# Uncharacterized protein C19orf47 (C19orf47), Homo sapiens [Q8N9M1]

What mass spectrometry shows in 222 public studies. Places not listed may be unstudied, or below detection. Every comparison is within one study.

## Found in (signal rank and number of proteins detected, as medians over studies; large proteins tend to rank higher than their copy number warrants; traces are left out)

- EBC-1 cells [no. 570 of 7100 (1 study)]
- Flp-In T-REx 293 cells [no. 2200 of 8300 (1 study)]
- T-REx-293 cells [no. 2700 of 8900 (1 study)]
- BT-20 cells [no. 2900 of 8100 (1 study)]
- SU.86.86 cells [no. 2900 of 7900 (1 study)]
- peripheral blood AML blasts [no. 2500 of 5500 (1 study)]
- testis [no. 2600 of 5700 (1 study)]
- fibroblasts (Homo sapiens with Human betaherpesvirus 5) [no. 2900 of 6900 (1 study)]
- OVCAR-3 cells [no. 3300 of 8700 (2 studies, 1800 to 4800)]
- A549-ACE2 cells (Homo sapiens with Severe acute respiratory syndrome coronavirus 2) [no. 2900 of 6300 (1 study)]
- peripheral blood leukemia cells [no. 2700 of 5500 (1 study)]
- A549-ACE2 cells [no. 3000 of 6300 (1 study)]
- CD4+ T cells [no. 3300 of 7700 (2 studies, 2900 to 3800)]
- Merkel cell carcinoma xenograft tumor (Homo sapiens with Mus musculus) [no. 4000 of 11000 (1 study)]
- lung tumor [no. 3100 of 6600 (2 studies, 3000 to 3200)]
- A549 cells (Homo sapiens with Simian adenovirus Y25 with Severe acute respiratory syndrome coronavirus 2) [no. 3100 of 6400 (1 study)]
- MEG-01 cells [no. 3300 of 7300 (2 studies, 3200 to 3500)]
- neurons [no. 3200 of 5800 (1 study)]
- OV231 cells [no. 3700 of 7200 (1 study)]
- Huh7 cells (Homo sapiens with Severe acute respiratory syndrome coronavirus 2) [no. 3800 of 7600 (1 study)]
- HEK293 cells [no. 3700 of 7200 (19 studies, middle half 3200 to 4200)]
- Flp-In 293 cells [no. 3900 of 7700 (1 study)]
- T-ALL cells [no. 3900 of 7500 (1 study)]
- U937 cells [no. 3900 of 7300 (1 study)]
- Hs 578T cells [no. 3500 of 5800 (1 study)]
- SEM cells [no. 4100 of 8100 (1 study)]
- Huh7 cells (Homo sapiens with MERS coronavirus) [no. 3800 of 6900 (1 study)]
- cancer cell lines [no. 3900 of 7300 (1 study)]
- D283 Med cells [no. 4500 of 9600 (1 study)]
- NIH:OVCAR-3 cells [no. 3300 of 4900 (1 study)]
- RKO cells [no. 3900 of 7000 (1 study)]
- TIG-3 cells [no. 3800 of 6700 (1 study)]
- 293T cells [no. 4100 of 7600 (1 study)]
- embryonic stem cells [no. 4500 of 9300 (2 studies, 3600 to 5400)]
- 1321N1 cells [no. 4900 of 11000 (1 study)]
- SUM159PT cells [no. 4000 of 7200 (1 study)]
- double-positive cells [no. 3600 of 5800 (1 study)]
- Jurkat cells [no. 4100 of 7500 (8 studies, middle half 3600 to 4800)]
- 293T cells (Homo sapiens with Severe acute respiratory syndrome coronavirus 2) [no. 4100 of 7600 (1 study)]
- K029A cells [no. 3800 of 6600 (1 study)]
- KM12L4a cells [no. 3600 of 5600 (1 study)]
- KM12 cells [no. 4000 of 6700 (1 study)]
- glioblastoma cells [no. 4100 of 7200 (1 study)]
- A549 cells (Homo sapiens with Influenza A virus) [no. 4500 of 8800 (2 studies, 3100 to 6000)]
- MIA PaCa-2 cells [no. 4000 of 7000 (3 studies, 3800 to 4300)]
- iPSC-derived cardiomyocytes [no. 5100 of 11000 (1 study)]
- HAP1 cells [no. 4300 of 7900 (4 studies, 2300 to 6300)]
- PEO1 cells [no. 3800 of 6300 (1 study)]
- OVCAR-8 cells [no. 4000 of 6600 (1 study)]
- HEK293T cells [no. 4200 of 7400 (9 studies, middle half 3300 to 4600)]
- MD55A3 cells [no. 4300 of 7700 (1 study)]
- K562 cells [no. 4100 of 7000 (10 studies, middle half 3900 to 4600)]
- N/TERT-1 keratinocytes [no. 4100 of 6900 (1 study)]
- HMy2.C1R cells [no. 4400 of 7700 (1 study)]
- embryoid bodies [no. 4900 of 9500 (1 study)]
- MM.1S cells [no. 4200 of 7000 (3 studies, 3700 to 4600)]
- PSN1 cells [no. 4700 of 8900 (1 study)]
- MOLT-4 cells [no. 3900 of 6100 (1 study)]
- OCI-Ly1 cells [no. 4500 of 7900 (1 study)]
- MCF-7 cells [no. 4500 of 7900 (4 studies, 3100 to 5400)]
- fibroblasts [no. 4300 of 7200 (2 studies, 4200 to 4400)]
- liver endothelial cells [no. 4700 of 8400 (1 study)]
- HEK293 Flp-In cells [no. 4700 of 8400 (1 study)]
- A375 cells [no. 4600 of 8000 (3 studies, 2800 to 5100)]
- LP-1 cells [no. 4700 of 8100 (1 study)]
- H460 cells [no. 4200 of 6500 (1 study)]
- MDA-MB-231 cells [no. 4200 of 6600 (5 studies, 2700 to 5500)]
- kidney endothelial cells [no. 4800 of 8500 (1 study)]
- A549 cells [no. 4500 of 7400 (9 studies, middle half 3700 to 5600)]
- MEL202 R625G-DEG cells [no. 4600 of 7900 (1 study)]
- OPM-2 cells [no. 4700 of 8100 (1 study)]
- brain endothelial cells [no. 4800 of 8500 (1 study)]
- KYSE-270 cells [no. 4800 of 8300 (1 study)]
- Huh7 cells [no. 4700 of 7900 (6 studies, 1900 to 6700)]
- MV4-11 cells [no. 4800 of 8400 (2 studies, 3500 to 6200)]
- aortic endothelial cells [no. 4900 of 8600 (1 study)]
- foreskin fibroblasts [no. 5000 of 9000 (1 study)]
- SH-SY5Y cells [no. 4900 of 8600 (8 studies, middle half 4500 to 5400)]
- HCT116 cells [no. 4900 of 8500 (6 studies, 2700 to 5200)]
- mesenchymal stem cells [no. 4600 of 7500 (1 study)]
- blood outgrowth endothelial cells [no. 4800 of 8300 (1 study)]
- iPSC-derived neuronal cells [no. 4600 of 7600 (1 study)]
- cardiac endothelial cells [no. 4900 of 8400 (1 study)]
- PANC-1 cells [no. 4900 of 8600 (1 study)]
- lung endothelial cells [no. 4900 of 8500 (1 study)]
- induced neurons [no. 4700 of 7600 (3 studies, 3600 to 5100)]
- GP2d cells [no. 4200 of 6200 (1 study)]
- NCI-H2030 cells [no. 4200 of 6200 (1 study)]
- iPSC-derived dopaminergic neurons [no. 5000 of 8800 (1 study)]
- induced pluripotent stem cells [no. 4700 of 7700 (6 studies, 4000 to 5100)]
- NCI-H1568 cells [no. 4600 of 7200 (1 study)]
- NALM-6 cells [no. 4900 of 8100 (1 study)]
- CD34+ hematopoietic stem/progenitor cells [no. 4500 of 7000 (1 study)]
- tumor [no. 4300 of 6200 (1 study)]
- MDA-MB-468 cells [no. 5100 of 8800 (2 studies, 4600 to 5600)]
- HT-29 cells [no. 5200 of 9100 (3 studies, 3400 to 5500)]
- TT cells [no. 4900 of 8100 (1 study)]
- Ishikawa cells [no. 4500 of 6800 (1 study)]
- HT-1080 cells [no. 5100 of 8500 (2 studies, 4600 to 5500)]
- MCF7 and T47D cells [no. 4700 of 7400 (1 study)]
- VCaP cells [no. 4600 of 7100 (1 study)]
- SNU-C5 cells (Homo sapiens with Escherichia coli) [no. 5300 of 9100 (1 study)]
- SW1463 cells [no. 5200 of 8600 (1 study)]
- SK-MEL-147 cells [no. 5000 of 8000 (1 study)]
- HUVEC [no. 5300 of 8900 (2 studies, 4500 to 6000)]
- SK-MEL-28 cells [no. 5800 of 11000 (1 study)]
- SNU-C5 cells [no. 5000 of 8000 (1 study)]
- GAMG cells [no. 4800 of 7400 (1 study)]
- HFFF-TERT fibroblasts (Homo sapiens with Human betaherpesvirus 5) [no. 5000 of 7800 (1 study)]
- KCNR cells [no. 5300 of 8700 (1 study)]
- gastric cancer cell lines [no. 5000 of 7500 (1 study)]
- LS180 cells [no. 6000 of 11000 (1 study)]
- cultured breast cell line [no. 4800 of 6900 (1 study)]
- giant cell tumor of bone cells [no. 4900 of 7000 (1 study)]
- JJN-3 cells [no. 5400 of 8400 (1 study)]
- osteosarcoma cells [no. 4900 of 7100 (1 study)]
- MCF10A cells [no. 5200 of 7800 (2 studies, 4100 to 6300)]
- Calu-3 cells (Homo sapiens with Severe acute respiratory syndrome coronavirus 2) [no. 5100 of 7400 (2 studies, 5000 to 5100)]
- iPSC-derived neural cells [no. 5400 of 8300 (1 study)]
- BLM cells [no. 5200 of 7700 (1 study)]
- HepG2 cells [no. 5400 of 8200 (7 studies, 3500 to 6400)]
- SW620 cells [no. 5300 of 7900 (1 study)]
- U2OS cells [no. 5600 of 8700 (2 studies, 4700 to 6500)]
- urothelial cells (Homo sapiens with BK polyomavirus) [no. 5200 of 7500 (1 study)]
- ARPE-19 cells [no. 5500 of 8300 (1 study)]
- SW480 cells [no. 5600 of 8500 (3 studies, 4800 to 5700)]
- mobilized peripheral blood CD34+ cells [no. 5600 of 8300 (1 study)]
- COR-L24 cells [no. 5700 of 8500 (1 study)]
- NCI-H929 cells [no. 5700 of 8500 (1 study)]
- prostate cancer cells [no. 6100 of 9600 (1 study)]
- head and neck squamous cell carcinoma tumor [no. 6100 of 9200 (1 study)]
- endothelial colony forming cells [no. 5800 of 8300 (1 study)]
- lung [no. 6300 of 9800 (2 studies, 5200 to 7400)]
- kidney tubular epithelial cells [no. 6300 of 9200 (1 study)]

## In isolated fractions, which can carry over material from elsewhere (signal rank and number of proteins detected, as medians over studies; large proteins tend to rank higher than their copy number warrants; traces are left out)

- HEK293F cells, nucleus [no. 970 of 5100 (1 study)]
- HEK293 cells, nucleoplasm [no. 930 of 3400 (1 study)]
- Huh7 cells, nucleus [no. 1100 of 4200 (1 study)]

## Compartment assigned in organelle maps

- nucleus [NCI-H1975 cells, NCI-H2009 cells, NCI-H727 cells, Flp-In 293 cells, U2OS cells, HEK293 cells, iNeurons]
- nucleus, including nucleolus [HCC827 cells, MCF7 cells]

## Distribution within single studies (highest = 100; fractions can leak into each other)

- SK-BR-3 cells 100, HCC1954 cells 79, LCC2 cells 74, HCC1187 cells 71, down to HCC1569 cells 52
- HCC1599 cells 100, MDA-MB-453 cells 55, SUM185PE cells 47, HCC1937 cells 42, down to HCC2157 cells 38
- SU.86.86 cells 100, KYSE-270 cells 31, TT cells 29, COR-L24 cells 22
- fractions of neural stem cells: nucleus 100, whole 20, cytosol 7

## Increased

- SARS-CoV-2 infection (24 h) vs mock [human Calu-3 cells]: 1.4x (n=3)
- MLN4924 vs DMSO in complete medium [human HEK293T cells]: 2.2x (n=4)
- narciclasine (24 h) vs DMSO [human HMC3 microglial cells]: 1.7x (n=3)
- day 3 of neuronal differentiation vs undifferentiated iPSCs [human KOLF2.1J iPSCs differentiated into neurons in culture]: 1.7x (n=5)
- day 7 of neuronal differentiation vs undifferentiated iPSCs [human KOLF2.1J iPSCs differentiated into neurons in culture]: 1.8x (n=5)
- day 5 vs day 3 of doxycycline-induced NGN3 differentiation [human NGN3-inducible iPSC-derived neurons (NGN3m line) differentiated in culture]: quantified only in Day 5 (n=3)
- day 4 of differentiation vs day 0 iPSCs [human Ff-I01 iPSCs differentiated into hepatocyte-like cells in 2D culture]: 3x (n=2)
- day 7 of differentiation vs day 0 iPSCs [human Ff-I01 iPSCs differentiated into hepatocyte-like cells in 2D culture]: 2.4x (n=3)
- day 9 of differentiation vs day 0 iPSCs [human Ff-I01 iPSCs differentiated into hepatocyte-like cells in 2D culture]: 1.9x (n=3)
- day 11 of differentiation vs day 0 iPSCs [human Ff-I01 iPSCs differentiated into hepatocyte-like cells in 2D culture]: 1.8x (n=3); this study has 3 more such comparisons
- erdafitinib-resistant vs parental [human JMSU1 bladder cancer cells]: 1.9x (n=3)
- differentiation day 3 (72 h) vs proliferating myoblasts (day -1) [immortalized human KM155C25 skeletal muscle satellite cells]: 1.5x (n=3)
- differentiation day 4 (96 h) vs proliferating myoblasts (day -1) [immortalized human KM155C25 skeletal muscle satellite cells]: 1.8x (n=3)
- large cell neuroendocrine carcinoma vs adenocarcinoma [early-stage non-small cell lung cancer tumours]: 1.5x (n=10)
- long-term estrogen-deprived (LTED) vs parental, both serum-starved and unstimulated [human MCF7 breast cancer cells]: 1.6x (n=3)
- IGF1 supplementation vs none, day 3 of differentiation [primary human myotubes differentiated in culture from skeletal muscle myoblasts in serum-free medium]: 4.6x (n=4)
- temozolomide for 3 days vs untreated [human U251 glioblastoma cells under continuous temozolomide treatment]: 1.6x (n=5)
- DON plus prostratin vs untreated [human U937 promonocytic cells]: 1.3x (n=3)

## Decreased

- 22Rv1 prostate cancer cells vs benign RWPE-1 cells, both in MEM [human 22Rv1 prostate cancer cells vs human RWPE-1 benign prostate epithelial cells]: 2.4x (n=3)
- EBV infection (2 days) vs uninfected [primary B cells isolated from human peripheral blood and cultured]: 1.3x (n=3)
- tazemetostat vs DMSO, wild-type HIV-1 infection [human CD4+ T cells infected in vitro with wild-type HIV-1]: 1.6x (n=6)
- cortical organoids (IDMA medium) vs undifferentiated iPSCs [10-week cortical organoids differentiated from human induced pluripotent stem cells vs human induced pluripotent stem cells (UCLiOO017-A-1 line)]: quantified only in iPSC (n=3)
- FBL knockdown vs scrambled control, 96 h [cultured human cells]: 1.4x (n=3)
- Sendai virus (6 h) vs uninfected [human fibroblast cells]: 1.4x (n=2)
- HSV-1 infection 36 h vs 0 h [human gingival fibroblasts cultured in vitro]: 4.7x (n=3)
- HSV-1 infection 72 h vs 0 h [human gingival fibroblasts cultured in vitro]: 4.9x (n=3)
- gefitinib-resistant HCC827/GR vs parental HCC827 [human HCC827 lung adenocarcinoma cells]: 3.1x (n=3)
- chronic heat stress 39 °C for 4 days vs 37 °C, wild type [human HEK293T cells]: 1.6x (n=3)
- chronic heat stress 39 °C for 4 days vs 37 °C, Hsp90α knockout [human HEK293T cells]: 1.8x (n=3)
- chronic heat stress 39 °C for 4 days vs 37 °C, Hsp90β knockout [human HEK293T cells]: 1.8x (n=3)
- FBXO31 D334N vs wild-type FBXO31, both induced with Shield-1 for 12 h [FBXO31-knockout human HEK293T cells carrying Shield-1-inducible DD-FLAG-FBXO31]: 1.7x (n=3)
- replicative senescent vs proliferative [NP-40-insoluble fraction of human IMR90 lung fibroblasts]: 1.5x (n=4)
- replicative senescent vs proliferative, both ATP-supplemented [NP-40-insoluble fraction of human IMR90 lung fibroblasts]: 1.5x (n=4)
- iPSC 201B7 vs parental dermal fibroblasts [human induced pluripotent stem cells 201B7 vs human dermal fibroblasts HDF1388 in culture]: 4.8x (n=3)
- HSV-1 (MOI 1, 5 days) vs mock infection [human iPSC-derived (KOLF2.1J) neurons differentiated for 21 days]: 2.3x (n=3)
- heat shock (0 h recovery) vs mock shock [NP-40-soluble proteins of human K562 cells]: 1.9x (n=3)
- heat shock (1 h recovery) vs mock shock [NP-40-soluble proteins of human K562 cells]: 2.6x (n=3)
- LNCaP prostate cancer cells vs benign RWPE-1 cells, both in MEM [human LNCaP prostate cancer cells vs human RWPE-1 benign prostate epithelial cells]: 1.7x (n=3)
- 10 nM R1881 vs ethanol vehicle [human LNCaP cells grown in charcoal-stripped serum medium]: 1.6x (n=3)
- palbociclib (7 days) vs DMSO, in serum-containing medium [human MDA-MB-231 breast cancer cells]: 1.7x (n=2)
- palbociclib (7 days) vs DMSO, serum-free medium for the last 24 h [human MDA-MB-231 breast cancer cells]: 1.5x (n=3)
- RMC-7977 (168 h) vs DMSO [human PANC-1 pancreatic cancer cells]: 1.5x (n=3)
- PC3 prostate cancer cells vs benign RWPE-1 cells, both in MEM [human PC3 prostate cancer cells vs human RWPE-1 benign prostate epithelial cells]: 2.5x (n=3)
- SW620 vs SW480 cells [human SW620 colorectal adenocarcinoma cells vs human SW480 colorectal adenocarcinoma cells]: 1.4x (n=3)
- MVA infection with cytosine arabinoside (12 h) vs mock-infected (12 h) [PMA-differentiated human THP-1 macrophages]: 1.3x (n=2)

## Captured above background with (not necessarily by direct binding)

- BirA*-ALKBH5 pull-down vs BirA* alone [streptavidin BioID pull-downs from human HEK293 T-REx Flp-In cells]: 260x (n=3)
- full-length RNPS1-TurboID vs NLS-TurboID control [streptavidin pull-downs of biotinylated proteins from human HEK293 Flp-In T-REx cells expressing FLAG-TurboID constructs]: quantified only in RNPS1 full-length (n=4)
- RNPS1 C-terminal deletion-TurboID vs NLS-TurboID control [streptavidin pull-downs of biotinylated proteins from human HEK293 Flp-In T-REx cells expressing FLAG-TurboID constructs]: quantified only in RNPS1 DelC (n=4)
- RNPS1 RRM-TurboID vs NLS-TurboID control [streptavidin pull-downs of biotinylated proteins from human HEK293 Flp-In T-REx cells expressing FLAG-TurboID constructs]: quantified only in RNPS1 RRM (n=4)
- EHMT2-BirA*Flag pull-down vs BirA*Flag alone [streptavidin pull-downs from human HEK293 cells]: 5.2x (n=3)
- full-length MAGOH pull-down vs anti-FLAG control [anti-FLAG pull-downs from human HEK-293 cells]: quantified only in MAGOH full length (n=3)
- organic solvent extraction followed by Ti4+-IMAC capture vs total cell lysate [human 293T cells]: quantified only in Ti4+-IMAC capture (n=3)
- K1 anti-dsRNA antibody pull-down vs control, after RNase T1 treatment [anti-dsRNA antibody pull-downs from RNase T1-treated human HEK293T cell lysate]: 3.8x (n=4)
- anti-BCOR pull-down vs rabbit IgG, DMSO-treated cells [RIME pull-downs from human OCI-Ly7 lymphoma cells]: quantified only in BCOR DMSO (n=4)
- TurboID-TRIM52 pull-down vs TurboID-EGFP pull-down, both untreated [streptavidin pull-downs of biotinylated proteins from human RKO cells expressing TurboID-TRIM52 vs streptavidin pull-downs of biotinylated proteins from human RKO cells expressing TurboID-EGFP]: quantified only in TRIM52 untreated (n=3)

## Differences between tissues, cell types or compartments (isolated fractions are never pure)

- nucleus vs cytosol, resting cells [Homo sapiens CD4+ T cells]: 9x higher (n=3)
- nucleus vs cytoplasm in mock-infected cells [Homo sapiens cultured cells]: quantified only in mock nucleus (n=4)
- foreskin fibroblasts vs H9 embryonic stem cells [Homo sapiens]: 1.3x higher (n=3)
- nuclear fraction vs cytoplasmic fraction [Homo sapiens HEK293F cells]: quantified only in nucleus input (n=4)
- HLE cells vs PH5CH hepatocytes [Homo sapiens]: 1.9x higher (n=3)
- HT-29 cells vs iPSCs [Homo sapiens]: 1.3x higher (n=3)
- nucleus vs whole cell input [human neural stem cells]: 4x higher (n=4)
- nucleus vs cytosol [human neural stem cells]: 12x higher (n=4)
- islets vs exocrine tissue, non-pregnant [Homo sapiens]: 7.8x lower (n=6)

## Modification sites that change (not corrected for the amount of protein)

- S124 phosphorylation (Q8N9M1): 10% serum (10 min) vs untreated [human cardiac myocytes (HCM) in culture]: 8.6x higher (n=4)
- S124 phosphorylation (Q8N9M1): 10% serum (10 min) vs untreated [human DLD-1 cells]: 2.1x higher (n=4)
- S124 phosphorylation (Q8N9M1): okadaic acid vs untreated [human retinal pigment epithelial cells]: 1.4x higher (n=3)
- S124 phosphorylation (Q8N9M1): DYRK1A(WT)-SFB overexpression vs parental [human RPE-1 retinal pigment epithelial cells]: 2.2x lower (n=4)
- S124 phosphorylation (Q8N9M1): kinase-dead DYRK1A(K188R)-SFB vs wild-type DYRK1A-SFB overexpression [human RPE-1 retinal pigment epithelial cells]: 1.9x higher (n=4)
- S126 phosphorylation (Q8N9M1): 10% serum (10 min) vs untreated [human HepG2 cells]: 4.1x lower (n=4)
- S151 phosphorylation (Q8N9M1): cisplatin for 24 h vs untreated, V5 control cells [human OVCAR5 ovarian cancer cells]: 2x higher (n=4)
- S306 phosphorylation (Q8N9M1): MRTX1257 (24 h) vs DMSO [human MIA PaCa-2 pancreatic cancer cells]: 1.4x lower (n=4)
- S306 phosphorylation (Q8N9M1): cisplatin for 24 h vs untreated, V5-CT45 cells [human OVCAR5 ovarian cancer cells]: 1.6x lower (n=4)
- S306 phosphorylation (Q8N9M1): 10 µM ALGERNON (72 h) vs untreated [human U251 glioblastoma cells]: 1.7x higher (n=4)
- S395 phosphorylation (Q8N9M1): 10% serum (10 min) vs untreated [human DLD-1 cells]: 16x higher (n=4)
- T155 phosphorylation (Q8N9M1): 10% serum (10 min) vs untreated [human MIA PaCa-2 cells]: 19x lower (n=4)
- T155 phosphorylation (Q8N9M1): cisplatin for 24 h vs untreated, V5 control cells [human OVCAR5 ovarian cancer cells]: 2.4x higher (n=4)
- T155 phosphorylation (Q8N9M1): cisplatin for 24 h vs untreated, V5-CT45 cells [human OVCAR5 ovarian cancer cells]: 2.4x higher (n=4)